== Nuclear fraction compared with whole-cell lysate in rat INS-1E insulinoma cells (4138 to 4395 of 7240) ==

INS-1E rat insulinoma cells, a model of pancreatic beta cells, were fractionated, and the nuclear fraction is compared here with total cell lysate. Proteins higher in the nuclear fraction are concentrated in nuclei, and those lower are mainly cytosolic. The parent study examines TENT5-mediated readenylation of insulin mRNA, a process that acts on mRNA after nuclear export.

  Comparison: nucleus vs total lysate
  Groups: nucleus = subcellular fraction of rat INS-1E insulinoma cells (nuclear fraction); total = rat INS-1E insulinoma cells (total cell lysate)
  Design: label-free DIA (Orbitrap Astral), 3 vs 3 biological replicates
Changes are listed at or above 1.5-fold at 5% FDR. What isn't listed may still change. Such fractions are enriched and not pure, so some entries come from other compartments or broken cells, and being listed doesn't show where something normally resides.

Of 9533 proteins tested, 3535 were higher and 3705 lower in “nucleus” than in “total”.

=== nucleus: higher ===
gene_name	protein_id	protein	fold	same_direction_in	q
Cpap	A0A8I5ZNZ1	Centrosomal P4.1-associated protein	3.3x	3/3	0.0007
Atp1a1	P06685	Sodium/potassium-transporting ATPase subunit alpha-1	3.3x	3/3	7e-07
Ccdc138	D3ZGR6	Coiled-coil domain containing 138	3.3x	3/3	0.0002
Ndufa8	F7EXQ7	NADH dehydrogenase [ubiquinone] 1 alpha subcomplex subunit 8	3.3x	3/3	9e-06
Klhl18	A0A8I5ZLS4	Kelch-like family member 18	3.3x	3/3	9e-05
Pld2	F1LPQ4	Phospholipase	3.3x	3/3	4e-05
Ccdc66	A0ABK0LS77	Coiled-coil domain containing 66	3.3x	3/3	0.0002
Osbpl7	A0ABK0L2K0	Oxysterol-binding protein	3.3x	3/3	7e-06
Brms1	Q5M7T3	Breast cancer metastasis-suppressor 1 homolog	3.3x	3/3	7e-05
Ccdc136	A0ABK0M053	Coiled-coil domain containing 136	3.3x	3/3	2e-06
Mrm1	D3ZK81	rRNA methyltransferase 1, mitochondrial	3.3x	3/3	7e-06
Zbtb47	D3ZQI7	Zinc finger and BTB domain containing 47	3.3x	3/3	4e-06
Kif26a	D3ZUT0	Kinesin family member 26A	3.3x	3/3	1e-06
Slx1b	Q5PQP5	Structure-specific endonuclease subunit SLX1	3.3x	3/3	3e-05
Usf2	Q63665	Upstream stimulatory factor 2	3.3x	3/3	1e-05
Trim37	A0ABK0LE63	Tripartite motif-containing 37	3.3x	3/3	2e-06
Nfic	A0A8I5Y8C6	Nuclear factor 1	3.3x	3/3	2e-06
Nfasc	A0A8L2QSS8	Neurofascin	3.3x	3/3	1e-06
Rpl4	F7F7C4	Large ribosomal subunit protein uL4	3.3x	3/3	3e-06
Lsm11	A6HDQ3	U7 snRNA-associated Sm-like protein LSm11	3.3x	3/3	9e-06
Pdgfrl	Q5RJP7	Platelet-derived growth factor receptor-like protein	3.3x	3/3	1e-05
Zfp644	A0A8I6A9B0	Zinc finger protein 644	3.3x	3/3	1e-06
Fkbp2l1	A0ABK0L7T5	FKBP prolyl isomerase 2 like 1	3.3x	2/2	0.008
Rcor3	A0A8I5YCF9	REST corepressor 3	3.3x	3/3	1e-06
Arid5b	A0A8I6AEL5	AT-rich interactive domain-containing protein 5B	3.3x	3/3	1e-05
Lgals8	A0A8I6AHL3	Galectin	3.3x	3/3	3e-06
Nhlrc3	D4A2F6	NHL repeat containing 3	3.3x	3/3	0.0001
Pak6	A0ABK0LCF1	non-specific serine/threonine protein kinase	3.3x	3/3	4e-06
Eml5	A0A8I6GK80	EMAP like 5	3.3x	3/3	5e-05
Wif1	Q6IN38	Wnt inhibitory factor 1	3.3x	3/3	6e-06
Sipa1	E9PSX8	Signal-induced proliferation-associated protein 1	3.3x	3/3	2e-06
Rpl27a	P18445	Large ribosomal subunit protein uL15	3.3x	3/3	1e-05
Wbp11	Q5PQQ2	WW domain-binding protein 11	3.3x	3/3	1e-05
Tpx2	A0A0G2JT92	TPX2, microtubule nucleation factor	3.3x	3/3	4e-06
Mbd3	F7EY92	Methyl-CpG binding domain protein 3	3.3x	3/3	3e-06
Pak5	D4A280	Serine/threonine-protein kinase PAK 5	3.3x	3/3	5e-05
Birc5	Q9JHY7	Baculoviral IAP repeat-containing protein 5	3.3x	3/3	0.0009
Kif18b	Q4KLL9	Kinesin-like protein KIF18B	3.3x	3/3	4e-05
Myorg	D4AE63	Myogenesis-regulating glycosidase	3.3x	3/3	5e-05
Epb41l3	A0A0G2K1Q9	Erythrocyte membrane protein band 4.1-like 3	3.3x	3/3	7e-07
Tpgs1	D4A463	Tubulin polyglutamylase complex subunit 1	3.3x	3/3	4e-05
Otud3	D4A7M3	OTU domain-containing protein 3	3.3x	3/3	5e-05
Msantd4	Q501L3	Myb/SANT-like DNA-binding domain-containing protein 4	3.3x	3/3	0.0002
Nde1	Q9ES39	Nuclear distribution protein nudE homolog 1	3.3x	3/3	0.0007
Wrap73	A0A8I5YCM5	WD repeat containing, antisense to TP73	3.2x	3/3	3e-05
Vgf	P20156	Neurosecretory protein VGF	3.2x	3/3	2e-05
P3h4	Q64375	Endoplasmic reticulum protein SC65	3.2x	3/3	2e-06
Ppp1ca	P62138	Serine/threonine-protein phosphatase PP1-alpha catalytic subunit	3.2x	3/3	1e-06
Gtf3c2	Q5PQP7	General transcription factor 3C polypeptide 2	3.2x	3/3	1e-05
Spns2	D3ZPS4	SPNS lysolipid transporter 2, sphingosine-1-phosphate	3.2x	3/3	0.005
Atp6v1h	A0A0G2K9J2	V-type proton ATPase subunit H	3.2x	3/3	6e-07
Cnksr3	Q5SGD7	Connector enhancer of kinase suppressor of ras 3	3.2x	3/3	5e-06
Tnpo1	A0A8I6AK79	Transportin-1	3.2x	3/3	8e-07
Zfp398	D3ZGH2	Zinc finger protein 398	3.2x	3/3	0.0001
Snrpf	D4AAT4	Small nuclear ribonucleoprotein F	3.2x	3/3	9e-05
Kctd20	A0A0U1RRY2	Potassium channel tetramerization domain containing 20	3.2x	3/3	2e-05
Fam151a	Q642A7	Protein FAM151A	3.2x	3/3	2e-06
Rpusd4	Q4QQT0	Pseudouridylate synthase RPUSD4, mitochondrial	3.2x	3/3	2e-05
Sf3b3	E9PT66	Splicing factor 3B subunit 3	3.2x	3/3	1e-06
Snrpd2	F7FB70	snRNP core protein D2	3.2x	3/3	1e-05
Axin1	O70239	Axin-1	3.2x	3/3	4e-05
Ndufb4	F1LPG5	NADH dehydrogenase [ubiquinone] 1 beta subcomplex subunit 4	3.2x	3/3	2e-06
Ctdnep1	Q3B7T6	CTD nuclear envelope phosphatase 1	3.2x	3/3	1e-06
Atp8b1	D4AA47	Phospholipid-transporting ATPase IC	3.2x	3/3	6e-07
Kcnd2	Q63881	A-type voltage-gated potassium channel KCND2	3.2x	3/3	7e-05
Ubqln4	D4A3P1	Ubiquilin-4	3.2x	3/3	0.002
Nlgn3	Q62889	Neuroligin-3	3.2x	3/3	1e-05
Sinhcaf	B4F781	SIN3-HDAC complex associated factor	3.2x	3/3	4e-05
Slc43a2	A0A8I6AUR9	Large neutral amino acids transporter small subunit 4	3.2x	3/3	1e-05
Adcy5	A0ABK0M0B9	Adenylate cyclase type 5	3.2x	3/3	0.0006
Itpka	P17105	Inositol-trisphosphate 3-kinase A	3.2x	3/3	0.0003
Jade2	A0ABK0LGU8	Jade family PHD finger 2	3.2x	3/3	1e-06
Mark2	A0A8I5Y7M0	Serine/threonine-protein kinase MARK2	3.2x	3/3	2e-06
Zfp608	D3ZNA1	Zinc finger protein 608	3.2x	3/3	5e-05
Dock7	A0A0G2K3H2	Dedicator of cytokinesis 7	3.2x	3/3	1e-06
Rnf169	A0ABK0M3L9	RING-type E3 ubiquitin transferase	3.2x	3/3	2e-05
Slc16a1	P53987	Monocarboxylate transporter 1	3.2x	3/3	3e-05
Elf3	Q4V7E1	ETS-related transcription factor Elf-3	3.2x	3/3	2e-05
Kif22	Q5I0E8	Kinesin-like protein KIF22	3.2x	3/3	2e-06
Bnip3l	A0A8I6AG85	BCL2 interacting protein 3 like	3.2x	3/3	0.0001
Jph1	D3ZQ55	Junctophilin	3.2x	3/3	1e-05
GIN1	Q66H30	Gypsy retrotransposon integrase-like protein 1	3.2x	3/3	0.0002
Itfg1	A6KDC8	Integrin alpha FG-GAP repeat containing 1	3.2x	3/3	7e-06
Atp8a2	A0A8I5ZQP3	Phospholipid-transporting ATPase	3.2x	3/3	2e-06
Wdr5b	Q4V8C4	WD repeat-containing protein 5B	3.2x	3/3	6e-05
Gtf2h2	A0JN27	General transcription factor IIH subunit 2	3.2x	3/3	3e-06
Gnai3	P08753	Guanine nucleotide-binding protein G(i) subunit alpha-3	3.2x	3/3	5e-05
Znf335	G3V893	Zinc finger protein 335	3.2x	3/3	6e-05
Ski	A0A0G2K628	Ski oncogene	3.2x	3/3	5e-05
Tyk2	D3ZD03	Tyrosine-protein kinase	3.2x	3/3	6e-06
Creg2	D4A3H3	Cellular repressor of E1A-stimulated genes 2	3.2x	3/3	0.0004
Fbrs	A0A8I6AD14	Fibrosin	3.2x	3/3	2e-05
Rundc3a	F1LRZ9	RUN domain-containing protein 3A	3.2x	3/3	5e-06
Wwp2	A0ABK0LVG9	E3 ubiquitin-protein ligase	3.2x	3/3	7e-05
Adamts15	D3ZXM1	ADAM metallopeptidase with thrombospondin type 1 motif, 15	3.2x	3/3	6e-05
Rpl38	P63174	Large ribosomal subunit protein eL38	3.2x	3/3	2e-05
Macf1	M9MMM9	Microtubule-actin crosslinking factor 1	3.2x	3/3	1e-06
Banp	A6IZQ7	Protein BANP	3.2x	3/3	6e-06
Zfr2	A0A8I5Y1D0	Zinc finger RNA binding protein 2	3.2x	3/3	7e-06
Plpp1	O08564	Phospholipid phosphatase 1	3.2x	3/3	7e-06
Exog	A0ABK0LY75	Exo/endonuclease G	3.1x	3/3	0.0006
Ccdc12	D4A4Z0	Coiled-coil domain containing 12	3.1x	3/3	5e-06
Tbkbp1	Q6DG50	TANK-binding kinase 1-binding protein 1	3.1x	2/2	0.03
Dhx15	D3ZD97	RNA helicase	3.1x	3/3	2e-06
Ctnnbl1	Q4V8K2	Beta-catenin-like protein 1	3.1x	3/3	4e-06
Cstf2t	A0A8I5ZW25	Cleavage stimulation factor subunit 2, tau variant	3.1x	3/3	2e-05
Pnrc1	R9PXT3	Proline-rich nuclear receptor coactivator 1	3.1x	3/3	4e-05
Pi15	A0ABK0LWZ0	Peptidase inhibitor 15	3.1x	3/3	0.0001
Mycbp	A0A8I5ZT87	Myc binding protein	3.1x	3/3	0.0001
Sema3g	F1LNH0	Semaphorin 3G	3.1x	3/3	1e-05
Phf10	Q4V7A6	PHD finger protein 10	3.1x	3/3	3e-06
Sp2	A0ABK0LHR3	Sp2 transcription factor	3.1x	3/3	4e-06
Cdt1	D3ZKD4	DNA replication factor Cdt1	3.1x	3/3	3e-06
A0ABK0LRD2	A0ABK0LRD2	Core Histone H2A/H2B/H3 domain-containing protein	3.1x	3/3	4e-06
Snu13l1	H7C5X3	NHP2-like protein 1	3.1x	3/3	8e-06
Meak7	A0ABK0LQB5	MTOR-associated protein MEAK7	3.1x	3/3	2e-05
Cabin1	O88480	Calcineurin-binding protein cabin-1	3.1x	3/3	3e-05
Kctd9	D3ZE91	BTB/POZ domain-containing protein KCTD9	3.1x	3/3	2e-05
Chd6	A0A8I6ARM3	Chromodomain helicase DNA binding protein 6	3.1x	3/3	3e-05
Mphosph6	A0ABK0LWZ1	M phase phosphoprotein 6	3.1x	3/3	2e-05
Atf3	P29596	Cyclic AMP-dependent transcription factor ATF-3	3.1x	2/2	0.002
Tpm1	P04692	Tropomyosin alpha-1 chain	3.1x	3/3	1e-05
Usp53	D3ZYY9	ubiquitinyl hydrolase 1	3.1x	3/3	5e-05
Pcgf1	Q6DLV9	Polycomb group RING finger protein 1	3.1x	3/3	3e-05
Nrcam	A0ABK0LAY2	Neuronal cell adhesion molecule	3.1x	3/3	2e-06
Larp7	M0RC12	La-related protein 7	3.1x	3/3	6e-06
Cramp1	D3ZNU3	Cramped chromatin regulator homolog 1	3.1x	3/3	4e-05
Kcnn2	A0A0G2JUD7	Potassium calcium-activated channel subfamily N member 2	3.1x	3/3	0.0003
LOC134486336	A0ABK0LKD7	Ewing's tumor-associated antigen 1	3.1x	3/3	0.008

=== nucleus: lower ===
gene_name	accession	protein_name	fold	same_direction_in	q
Arcn1	Q66H80	Coatomer subunit delta	2.9x	3/3	1e-05
Cnpy4	A0ABK0LJU8	Canopy FGF signaling regulator 4	2.9x	3/3	0.009
Lcmt2	A0ABK0KX74	tRNA wybutosine-synthesizing protein 4	2.9x	2/2	0.02
Nudt19	Q6AYD9	Acyl-coenzyme A diphosphatase NUDT19	2.9x	3/3	3e-06
Ankrd28	A0A8I5Y6T8	Ankyrin repeat domain 28	2.9x	3/3	3e-05
Use1	A0A8I6A1D9	Vesicle transport protein USE1	2.9x	3/3	1e-05
Dis3l2	D3ZIL9	DIS3-like exonuclease 2	2.9x	3/3	4e-05
Aig1	A0A8I5ZZM6	Androgen-induced 1	2.9x	3/3	0.0002
Ezr	P31977	Ezrin	2.9x	3/3	2e-05
Dpp7	Q9EPB1	Dipeptidyl peptidase 2	2.8x	3/3	2e-05
Smg9	Q5PQS6	Nonsense-mediated mRNA decay factor SMG9	2.8x	3/3	2e-05
Fkbp11	G3V7V5	peptidylprolyl isomerase	2.8x	3/3	2e-05
Fam136a	B0BN94	Protein FAM136A	2.8x	3/3	0.003
Dr1	Q5XI68	Protein Dr1	2.8x	3/3	0.004
Hibadh	P29266	3-hydroxyisobutyrate dehydrogenase, mitochondrial	2.8x	3/3	6e-05
Brk1	D3ZUP5	Protein BRICK1	2.8x	3/3	0.002
Lss	P48450	Lanosterol synthase	2.8x	3/3	2e-05
Fundc2	D3ZAQ0	FUN14 domain-containing protein 2	2.8x	3/3	2e-05
Tmem70	D3Z946	Transmembrane protein 70	2.8x	3/3	3e-05
Oxsm	G3V6R7	3-oxoacyl-[acyl-carrier-protein] synthase, mitochondrial	2.8x	3/3	4e-06
Arhgap12	D3ZDI5	Rho GTPase-activating protein 12	2.8x	3/3	6e-05
Rad17	E9PTL1	Cell cycle checkpoint protein RAD17	2.8x	3/3	9e-06
Fam3c	Q810F4	Protein FAM3C	2.8x	3/3	6e-06
Washc2	Q80X08	WASH complex subunit 2	2.8x	3/3	2e-06
Lrpap1	Q99068	Alpha-2-macroglobulin receptor-associated protein	2.8x	3/3	3e-06
Mettl23	Q5RJL2	Histone-arginine methyltransferase METTL23	2.8x	2/2	0.0008
Sec62	Q7TP42	Translocation protein SEC62	2.8x	3/3	3e-05
Pdia4	G3V6T7	Protein disulfide-isomerase A4	2.8x	3/3	6e-06
Ncapd2	A0A0G2JWH3	Condensin complex subunit 1	2.8x	3/3	2e-06
Tex264	A6I2V0	Testis expressed 264	2.8x	3/3	2e-05
Grhl1	A0A0G2JTY1	Grainyhead-like transcription factor 1	2.8x	3/3	0.0001
Gcat	A0ABK0M2J0	Glycine C-acetyltransferase	2.8x	3/3	0.0002
Eif2s3	P81795	Eukaryotic translation initiation factor 2 subunit 3, X-linked	2.8x	3/3	4e-06
Gan	A0ABK0LN48	Gigaxonin	2.8x	3/3	4e-05
Rdh11	A0A8I6G5Z7	NADP-retinol dehydrogenase	2.8x	3/3	2e-05
Herc1	A0A0G2JTT6	HECT and RLD domain containing E3 ubiquitin protein ligase family member 1	2.8x	3/3	3e-06
Srgap1	F1M287	SLIT-ROBO Rho GTPase-activating protein 1	2.8x	3/3	5e-05
Abi2	A0A8I5ZKW2	Abl-interactor 2	2.8x	3/3	0.0002
Ireb2	Q62751	Iron-responsive element-binding protein 2	2.8x	3/3	0.009
Sardh	F1LRY5	Sarcosine dehydrogenase, mitochondrial	2.8x	3/3	5e-06
Ahcyl1	A0A8I5ZSX3	Adenosylhomocysteinase-like 1	2.8x	3/3	2e-05
Rad1	D3ZC52	Cell cycle checkpoint protein RAD1	2.8x	3/3	0.0009
Hsp90b1	Q66HD0	Endoplasmin	2.8x	3/3	4e-06
Ntpcr	A0A8I6A3A7	Nucleoside-triphosphatase, cancer-related	2.8x	3/3	5e-05
Oat	P04182	Ornithine aminotransferase, mitochondrial	2.8x	3/3	1e-06
Cfl1	P45592	Cofilin-1	2.8x	3/3	2e-06
Gba2	D4A6U0	Non-lysosomal glucosylceramidase	2.8x	3/3	6e-06
Plekhm2	A0A8I6A4P1	Pleckstrin homology domain-containing family M member 2	2.8x	3/3	3e-05
Prxl2a	Q6AXX6	Peroxiredoxin-like 2A	2.8x	3/3	3e-06
Gfod2	B1WBV3	Gfo/Idh/MocA-like oxidoreductase domain containing 2	2.8x	2/2	0.001
Trpt1	A0ABK0M212	2'-phosphotransferase	2.8x	3/3	0.01
Insm1	A0A8I6GJX9	INSM transcriptional repressor 1	2.8x	3/3	4e-06
Igtp	A0A0G2K471	Interferon gamma induced GTPase	2.8x	3/3	0.001
Fam241a	D4A9Y2	Family with sequence similarity 241 member A	2.8x	2/2	0.002
Rpa2	Q63528	Replication protein A 32 kDa subunit	2.8x	3/3	4e-05
Tmx1	A0A8I6A1Z5	Thioredoxin-related transmembrane protein 1	2.8x	3/3	1e-05
Eif4a2	Q5RKI1	Eukaryotic initiation factor 4A-II	2.8x	3/3	1e-05
Lyst	A0A8I5Y701	Lysosomal trafficking regulator	2.8x	2/2	7e-05
Copa	A0A8I5ZNF1	Coatomer subunit alpha	2.8x	3/3	6e-06
Smad2	O70436	Mothers against decapentaplegic homolog 2	2.8x	3/3	2e-06
Wars2	A0ABK0L807	tryptophan--tRNA ligase	2.8x	3/3	2e-05
Telo2	D3ZQ30	Telomere length regulation protein TEL2 homolog	2.8x	3/3	9e-06
Glrx2	Q6AXW1	Glutaredoxin-2, mitochondrial	2.8x	3/3	8e-06
Zftraf1	P0DW89	Zinc finger TRAF-type-containing protein 1	2.8x	3/3	2e-05
Htatip2	A0A0G2QC15	Protein HTATIP2	2.8x	3/3	1e-05
Slc35c1	A0ABK0LPT0	Solute carrier family 35 member C1	2.8x	3/3	5e-05
Amz2	Q400C7	Archaemetzincin-2	2.8x	3/3	4e-06
Dusp22	D3ZC16	Dual specificity phosphatase 22	2.8x	3/3	0.0002
Abhd6	Q5XI64	Monoacylglycerol lipase ABHD6	2.7x	3/3	1e-05
Tcf25	A0A8I6AR72	Transcription factor 25	2.7x	3/3	2e-05
Smurf1	A0A0G2K105	HECT-type E3 ubiquitin transferase	2.7x	3/3	0.001
Abhd3	D4A3D4	Phospholipase ABHD3	2.7x	2/2	0.001
Tmem87a	A0A8I6ACY3	Transmembrane protein 87A	2.7x	3/3	0.0001
Stard13	A0A8I6AGG1	StAR-related lipid transfer domain containing 13	2.7x	3/3	0.0003
Acox1	P07872	Peroxisomal acyl-coenzyme A oxidase 1	2.7x	3/3	2e-06
Prim2	O89044	DNA primase large subunit	2.7x	3/3	2e-06
Xrcc3	A0ABK0L676	DNA repair protein	2.7x	2/2	0.02
Rogdi	Q4V7D2	Protein rogdi homolog	2.7x	3/3	1e-05
Timm44	A0A8I5ZV20	Mitochondrial import inner membrane translocase subunit TIM44	2.7x	3/3	5e-06
Gabarapl1	A0A8L2RBX1	GABA type A receptor associated protein like 1	2.7x	3/3	3e-05
Slc41a3	A0A8I6A7H0	Solute carrier family 41 member	2.7x	3/3	0.0002
Grb2	P62994	Growth factor receptor-bound protein 2	2.7x	3/3	0.0003
Dock4	A0A8I5ZXG8	Dedicator of cytokinesis protein 4	2.7x	3/3	2e-05
Hdhd5	D3ZQB6	Haloacid dehalogenase like hydrolase domain containing 5	2.7x	3/3	1e-05
Trnau1ap	Q9QZI7	tRNA selenocysteine 1-associated protein 1	2.7x	3/3	9e-05
Commd7	A0ABK0LV51	COMM domain containing 7	2.7x	3/3	2e-05
Gpt2	A0A0G2JV84	alanine transaminase	2.7x	3/3	3e-05
Mia2	D3ZVL1	MIA SH3 domain ER export factor 2	2.7x	3/3	5e-06
Malt1	D4A980	Paracaspase	2.7x	2/2	0.0003
Abraxas2	D4A415	Abraxas 2, BRISC complex subunit	2.7x	3/3	3e-05
Foxo3	D3ZBQ1	Forkhead box O3	2.7x	3/3	1e-05
Timp2	P30121	Metalloproteinase inhibitor 2	2.7x	3/3	4e-05
Usp35	F1M8S4	ubiquitinyl hydrolase 1	2.7x	3/3	6e-05
Stmn3	D3ZI49	Stathmin	2.7x	3/3	0.0001
Mmut	D3ZKG1	Methylmalonyl-CoA mutase, mitochondrial	2.7x	3/3	3e-05
Iqsec3	Q76M68	IQ motif and SEC7 domain-containing protein 3	2.7x	3/3	0.009
Bnip1	Q8VHI8	Vesicle transport protein SEC20	2.7x	3/3	2e-06
Ccdc92	A0ABK0M299	Coiled-coil domain containing 92	2.7x	3/3	9e-06
Atxn1	A0ABK0M4G7	Ataxin 1	2.7x	3/3	4e-05
Fundc1	Q5BJS4	FUN14 domain-containing protein 1	2.7x	3/3	0.0002
Rrbp1	F1M853	Ribosome-binding protein 1	2.7x	3/3	2e-05
Cwf19l1	D3Z863	CWF19-like protein 1	2.7x	3/3	2e-06
Tex2	G3V9L1	Testis expressed 2	2.7x	3/3	0.0001
Dcaf6	A0A8I5Y6I7	DDB1- and CUL4-associated factor 6	2.7x	3/3	0.001
Tfpi	Q02445	Tissue factor pathway inhibitor	2.7x	3/3	0.0008
Polr3f	A0A8I6G3H2	DNA-directed RNA polymerase III subunit RPC6	2.7x	3/3	0.0002
Rnf113a2	Q67ER1	Ring finger protein 113A2	2.7x	3/3	4e-05
Brap	A0A8I5Y120	BRCA1-associated protein	2.7x	3/3	5e-06
Vamp8	Q9WUF4	Vesicle-associated membrane protein 8	2.7x	3/3	2e-05
Myo1e	Q63356	Unconventional myosin-Ie	2.7x	3/3	3e-05
Tep1	A0A0G2JT33	Telomerase protein component 1	2.7x	3/3	0.0001
Ubr3	D4A7F0	E3 ubiquitin-protein ligase	2.7x	3/3	1e-05
Ube3b	A0A0G2K0E7	Ubiquitin-protein ligase E3B	2.7x	3/3	9e-05
Kdsr	A0A8I6AMK1	3-dehydrosphinganine reductase	2.7x	3/3	4e-06
Ccdc93	Q5BJT7	Coiled-coil domain-containing protein 93	2.7x	3/3	2e-05
Dock9	F1LSM8	Dedicator of cytokinesis 9	2.7x	3/3	0.0002
Nck1	B2RZ33	Cytoplasmic protein	2.7x	3/3	2e-05
Pgbd5	D3ZSZ4	PiggyBac transposable element derived 5	2.7x	3/3	5e-05
Nckap1	P55161	Nck-associated protein 1	2.7x	3/3	7e-06
Tecpr1	Q3ZBA0	Tectonin beta-propeller repeat-containing protein 1	2.7x	3/3	0.0002
Atl2	A0A0G2JZY7	Atlastin GTPase 2	2.7x	3/3	3e-06
Chmp6	D3ZDR2	Charged multivesicular body protein 6	2.7x	3/3	2e-05
Tmem179b	A0A8I6AC18	Transmembrane protein 179B	2.7x	3/3	0.0009
Gdpd1	Q0VGK4	Lysophospholipase D GDPD1	2.7x	3/3	2e-05
Dnajc7	A0A0G2K435	DnaJ homolog subfamily C member 7	2.7x	3/3	0.0009
Usp32	A0ABK0LZD2	ubiquitinyl hydrolase 1	2.7x	3/3	1e-05
Pde10a	Q9QYJ6	cAMP and cAMP-inhibited cGMP 3',5'-cyclic phosphodiesterase 10A	2.7x	3/3	0.0006
Fam185a	A0A8I6A565	Family with sequence similarity 185, member A	2.7x	3/3	3e-05
Msn	A0A096MK30	Moesin	2.7x	3/3	0.0001